**TGGT1_291890, Microneme protein MIC1, Toxoplasma gondii**

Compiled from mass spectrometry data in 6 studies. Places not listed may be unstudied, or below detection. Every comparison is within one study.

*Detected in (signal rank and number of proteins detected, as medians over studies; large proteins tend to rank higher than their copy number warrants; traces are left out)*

• tachyzoites  rank 110 of 4400 (3 studies, 92 to 120)
• cultured cells  rank 90 of 2600 (1 study)

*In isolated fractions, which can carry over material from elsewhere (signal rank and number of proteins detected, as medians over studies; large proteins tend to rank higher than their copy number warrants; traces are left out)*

• tachyzoites, secreted proteins  rank 10 of 610 (1 study)
• tachyzoites, vesicle-depleted supernatant  rank 38 of 510 (1 study)
• tachyzoites, ectosomes  rank 35 of 230 (1 study)
• tachyzoites, exosomes  rank 51 of 320 (1 study)

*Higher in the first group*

• Toxoplasma gondii infection vs uninfected, in cultured human cells: quantified only in infected (n=6)